**parE DNA topoisomerase 4 subunit B in Pseudomonas aeruginosa**

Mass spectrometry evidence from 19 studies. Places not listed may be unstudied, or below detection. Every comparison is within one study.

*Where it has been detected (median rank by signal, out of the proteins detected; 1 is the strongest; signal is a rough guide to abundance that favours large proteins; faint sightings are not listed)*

  cultured cells (Pseudomonas aeruginosa with Pseudomonas phage phiKZ) [no. 660 of 3000 (2 studies, 480 to 850)]
  cultured cells [no. 770 of 2700 (17 studies, middle half 450 to 920)]
  cultured cells (Pseudomonas aeruginosa with Pseudomonas phage WCHPA-P1) [no. 880 of 3400 (1 study)]
  intracellular in epithelial cells (Pseudomonas aeruginosa with Homo sapiens) [no. 1600 of 4200 (1 study)]

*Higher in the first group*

  nutrient-replete growth vs 48 h nitrogen starvation — Pseudomonas aeruginosa UCBPP-PA14 cells in MOPS minimal medium — 2.1x (n=4)